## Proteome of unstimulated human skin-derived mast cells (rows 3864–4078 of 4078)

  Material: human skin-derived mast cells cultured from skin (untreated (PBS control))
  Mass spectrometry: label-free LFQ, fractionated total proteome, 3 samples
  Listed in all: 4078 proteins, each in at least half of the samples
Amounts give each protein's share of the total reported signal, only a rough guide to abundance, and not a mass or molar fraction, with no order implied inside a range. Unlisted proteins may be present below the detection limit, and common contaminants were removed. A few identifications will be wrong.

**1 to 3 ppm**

| gene | description |
| --- | --- |
| ABI2 | Abl interactor 2 |
| ACSS2 | Acetyl-coenzyme A synthetase, cytoplasmic |
| AKT3 | RAC-gamma serine/threonine-protein kinase |
| ANKS1A | Ankyrin repeat and SAM domain-containing protein 1A |
| ATG16L1 | Autophagy-related protein 16-1 |
| ATG2B | Autophagy-related protein 2 homolog B |
| ATP2B3 | Plasma membrane calcium-transporting ATPase 3 |
| ATP6V0D2 | V-type proton ATPase subunit d 2 |
| BAG6 | Large proline-rich protein BAG6 |
| BAK1 | Bcl-2 homologous antagonist/killer |
| BLTP1 | Bridge-like lipid transfer protein family member 1 |
| BUD13 | BUD13 homolog |
| C16orf54 | Transmembrane protein C16orf54 |
| C2CD5 | C2 domain-containing protein 5 |
| CAMSAP1 | Calmodulin-regulated spectrin-associated protein 1 |
| CARMIL1 | F-actin-uncapping protein LRRC16A |
| CASP10 | Caspase-10 |
| CCM2 | Cerebral cavernous malformations 2 protein |
| CCNY | Cyclin-Y |
| CEP43 | Centrosomal protein 43 |
| CFAP44 | Cilia- and flagella-associated protein 44 |
| CNNM4 | Metal transporter CNNM4 |
| COA4 | Cytochrome c oxidase assembly factor 4 homolog, mitochondrial |
| COQ8A | Atypical kinase COQ8A, mitochondrial |
| CREBBP | CREB-binding protein |
| CTPS2 | CTP synthase 2 |
| CUTC | Copper homeostasis protein cutC homolog |
| CWC22 | Pre-mRNA-splicing factor CWC22 homolog |
| CWF19L1 | CWF19-like protein 1 |
| DCAF1 | DDB1- and CUL4-associated factor 1 |
| DDX24 | ATP-dependent RNA helicase DDX24 |
| DLGAP5 | Disks large-associated protein 5 |
| EIF2B5 | Translation initiation factor eIF2B subunit epsilon |
| ELP3 | Elongator complex protein 3 |
| EPDR1 | Mammalian ependymin-related protein 1 |
| EXD2 | Exonuclease 3'-5' domain-containing protein 2 |
| FAHD2A/FAHD2B | Oxaloacetate tautomerase FAHD2A, mitochondrial |
| FAM91A1 | Protein FAM91A1 |
| FRYL | Protein furry homolog-like |
| FYTTD1 | UAP56-interacting factor |
| GNPNAT1 | Glucosamine 6-phosphate N-acetyltransferase |
| GOLGA7 | Golgin subfamily A member 7 |
| GPALPP1 | GPALPP motifs-containing protein 1 |
| GTF3C4 | General transcription factor 3C polypeptide 4 |
| HEATR3 | HEAT repeat-containing protein 3 |
| HGH1 | Protein HGH1 homolog |
| HMG20A | High mobility group protein 20A |
| HSPA14 | Heat shock 70 kDa protein 14 |
| HYI | Putative hydroxypyruvate isomerase |
| IDNK | Probable gluconokinase |
| IKBIP | Inhibitor of nuclear factor kappa-B kinase-interacting protein |
| INPP4B | Inositol polyphosphate 4-phosphatase type II |
| IRF2 | Interferon regulatory factor 2 |
| ISCA2 | Iron-sulfur cluster assembly 2 homolog, mitochondrial |
| KAT7 | Histone acetyltransferase KAT7 |
| KCTD21 | BTB/POZ domain-containing protein KCTD21 |
| KIF23 | Kinesin-like protein KIF23 |
| KLC4 | Kinesin light chain 4 |
| KRI1 | Protein KRI1 homolog |
| MAN2A1 | Alpha-mannosidase 2 |
| MAP7D1 | MAP7 domain-containing protein 1 |
| MED15 | Mediator of RNA polymerase II transcription subunit 15 |
| MEIS2/MEIS3 | Homeobox protein Meis2 |
| MICALL1 | MICAL-like protein 1 |
| MIDEAS | Mitotic deacetylase-associated SANT domain protein |
| MMAB | Corrinoid adenosyltransferase MMAB |
| MRPL13 | Large ribosomal subunit protein uL13m |
| MRPL16 | Large ribosomal subunit protein uL16m |
| MSL2 | E3 ubiquitin-protein ligase MSL2 |
| MTFR1L | Mitochondrial fission regulator 1-like |
| MVB12A | Multivesicular body subunit 12A |
| NAA80 | N-alpha-acetyltransferase 80 |
| NADSYN1 | Glutamine-dependent NAD(+) synthetase |
| NEDD9 | Enhancer of filamentation 1 |
| NOL11 | Nucleolar protein 11 |
| NPM3 | Nucleoplasmin-3 |
| NR2C2AP | Nuclear receptor 2C2-associated protein |
| OARD1 | ADP-ribose glycohydrolase OARD1 |
| P2RX4 | P2X purinoceptor 4 |
| PDPK2P/PDPK1 | Putative 3-phosphoinositide-dependent protein kinase 2 |
| PELP1 | Proline-, glutamic acid- and leucine-rich protein 1 |
| PFDN4 | Prefoldin subunit 4 |
| PPP2R5C | Serine/threonine-protein phosphatase 2A 56 kDa regulatory subunit gamma isoform |
| PPP2R5E | Serine/threonine-protein phosphatase 2A 56 kDa regulatory subunit epsilon isoform |
| PRAG1 | Inactive tyrosine-protein kinase PRAG1 |
| PRDM2 | PR domain zinc finger protein 2 |
| PRIM2 | DNA primase large subunit |
| PRPF38B | Pre-mRNA-splicing factor 38B |
| PRRC2A | Protein PRRC2A |
| PTPN12 | Tyrosine-protein phosphatase non-receptor type 12 |
| PUM1 | Pumilio homolog 1 |
| RABL6 | Rab-like protein 6 |
| RANBP9 | Ran-binding protein 9 |
| RBM33 | RNA-binding protein 33 |
| RBX1 | E3 ubiquitin-protein ligase RBX1 |
| RELCH | RAB11-binding protein RELCH |
| RGL2 | Ral guanine nucleotide dissociation stimulator-like 2 |
| RGS14 | Regulator of G-protein signaling 14 |
| SBF1 | Myotubularin-related protein 5 |
| SECISBP2L | Selenocysteine insertion sequence-binding protein 2-like |
| SEPTIN10 | Septin-10 |
| SHC1 | SHC-transforming protein 1 |
| SIAE | Sialate O-acetylesterase |
| SIGLEC10 | Sialic acid-binding Ig-like lectin 10 |
| SLC23A2 | Solute carrier family 23 member 2 |
| SLC35F6 | Solute carrier family 35 member F6 |
| SMG9 | Nonsense-mediated mRNA decay factor SMG9 |
| SNX9 | Sorting nexin-9 |
| SRF | Serum response factor |
| SSH1 | Protein phosphatase Slingshot homolog 1 |
| TBC1D10B | TBC1 domain family member 10B |
| TBC1D22A | TBC1 domain family member 22A |
| TCEAL1 | Transcription elongation factor A protein-like 1 |
| TCF20 | Transcription factor 20 |
| TEX10 | Testis-expressed protein 10 |
| TFIP11 | Tuftelin-interacting protein 11 |
| TGFBRAP1 | Transforming growth factor-beta receptor-associated protein 1 |
| TIMM10B | Mitochondrial import inner membrane translocase subunit Tim10 B |
| TK1 | Thymidine kinase, cytosolic |
| TMC8 | Transmembrane channel-like protein 8 |
| TMEM68 | DGAT1/2-independent enzyme synthesizing storage lipids |
| TNFAIP8L2 | Tumor necrosis factor alpha-induced protein 8-like protein 2 |
| TNNT1 | Troponin T, slow skeletal muscle |
| TRAPPC9 | Trafficking protein particle complex subunit 9 |
| TRPM7 | Transient receptor potential cation channel subfamily M member 7 |
| TRUB1 | Pseudouridylate synthase TRUB1 |
| TSNARE1 | t-SNARE domain-containing protein 1 |
| TSR2 | Pre-rRNA-processing protein TSR2 homolog |
| TUBGCP6 | Gamma-tubulin complex component 6 |
| UBP1 | Upstream-binding protein 1 |
| UBQLN2 | Ubiquilin-2 |
| UBR1 | E3 ubiquitin-protein ligase UBR1 |
| UBR5 | E3 ubiquitin-protein ligase UBR5 |
| USP16 | Ubiquitin carboxyl-terminal hydrolase 16 |
| UTP18 | U3 small nucleolar RNA-associated protein 18 homolog |
| VIPAS39 | Spermatogenesis-defective protein 39 homolog |
| VMA22 | Vacuolar ATPase assembly protein VMA22 |
| VPS13D | Intermembrane lipid transfer protein VPS13D |
| VPS37A | Vacuolar protein sorting-associated protein 37A |
| WASHC2C | WASH complex subunit 2C |
| WDR3 | WD repeat-containing protein 3 |
| ZC3H18 | Zinc finger CCCH domain-containing protein 18 |
| ZC3HAV1L | Zinc finger CCCH-type antiviral protein 1-like |
| ZDHHC5 | Palmitoyltransferase ZDHHC5 |
| ZMYM3 | Zinc finger MYM-type protein 3 |

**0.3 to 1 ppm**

| gene name | name |
| --- | --- |
| ABCB11 | Bile salt export pump |
| AKT1S1 | Proline-rich AKT1 substrate 1 |
| AP5Z1 | AP-5 complex subunit zeta-1 |
| ATXN2 | Ataxin-2 |
| C17orf75 | Protein Njmu-R1 |
| C8orf82 | UPF0598 protein C8orf82 |
| CASS4 | Cas scaffolding protein family member 4 |
| CBL | E3 ubiquitin-protein ligase CBL |
| CCNK | Cyclin-K |
| CELF1 | CUGBP Elav-like family member 1 |
| CHD9 | Chromodomain-helicase-DNA-binding protein 9 |
| DNAH11 | Dynein axonemal heavy chain 11 |
| DPP8 | Dipeptidyl peptidase 8 |
| EIF4EBP1 | Eukaryotic translation initiation factor 4E-binding protein 1 |
| EURL | Protein EURL homolog |
| FOXK2 | Forkhead box protein K2 |
| H2AX | Histone H2AX |
| HDAC6 | Protein deacetylase HDAC6 |
| HPS4 | BLOC-3 complex member HPS4 |
| HYCC1 | Hyccin |
| KAT6B | Histone acetyltransferase KAT6B |
| KAZN | Kazrin |
| KDM5A | Lysine-specific demethylase 5A |
| KIFC1 | Kinesin-like protein KIFC1 |
| KMT2A | Histone-lysine N-methyltransferase 2A |
| KPNA1 | Importin subunit alpha-5 |
| LIG4 | DNA ligase 4 |
| LSR | Lipolysis-stimulated lipoprotein receptor |
| LYST | Lysosomal-trafficking regulator |
| MACO1 | Macoilin |
| MAP3K2 | Mitogen-activated protein kinase kinase kinase 2 |
| MARCKSL1 | MARCKS-related protein |
| MB | Myoglobin |
| MDC1 | Mediator of DNA damage checkpoint protein 1 |
| MDP1 | Magnesium-dependent phosphatase 1 |
| MFGE8 | Lactadherin |
| MOB1B | MOB kinase activator 1B |
| MOB2 | MOB kinase activator 2 |
| MTA1 | Metastasis-associated protein MTA1 |
| NAB1 | NGFI-A-binding protein 1 |
| NDUFAF2 | NADH dehydrogenase [ubiquinone] 1 alpha subcomplex assembly factor 2 |
| NOL10 | Nucleolar protein 10 |
| PDCL | Phosducin-like protein |
| PEAK1 | Inactive tyrosine-protein kinase PEAK1 |
| PFKFB2 | 6-phosphofructo-2-kinase/fructose-2,6-bisphosphatase 2 |
| PPP1R10 | Serine/threonine-protein phosphatase 1 regulatory subunit 10 |
| PPP6R2 | Serine/threonine-protein phosphatase 6 regulatory subunit 2 |
| PRKD2 | Serine/threonine-protein kinase D2 |
| RBM19 | Probable RNA-binding protein 19 |
| RBM5 | RNA-binding protein 5 |
| RBM6 | RNA-binding protein 6 |
| RCVRN | Recoverin |
| RETREG3 | Reticulophagy regulator 3 |
| SMAP2 | Stromal membrane-associated protein 2 |
| SMARCC1 | SWI/SNF complex subunit SMARCC1 |
| SNTB2 | Beta-2-syntrophin |
| TAF7 | Transcription initiation factor TFIID subunit 7 |
| TAF9 | Transcription initiation factor TFIID subunit 9 |
| TRERF1 | Transcriptional-regulating factor 1 |
| TSSC4 | U5 small nuclear ribonucleoprotein TSSC4 |
| UBE2R2 | Ubiquitin-conjugating enzyme E2 R2 |
| UBL7 | Ubiquitin-like protein 7 |
| VAMP4 | Vesicle-associated membrane protein 4 |
| VPS50 | Syndetin |
| WDR33 | pre-mRNA 3' end processing protein WDR33 |
| XPO4 | Exportin-4 |
| ZNF362 | Zinc finger protein 362 |

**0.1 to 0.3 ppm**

| gene name | protein |
| --- | --- |
| DDX59 | Probable ATP-dependent RNA helicase DDX59 |
| HECTD1 | E3 ubiquitin-protein ligase HECTD1 |
| SAMHD1 | Deoxynucleoside triphosphate triphosphohydrolase SAMHD1 |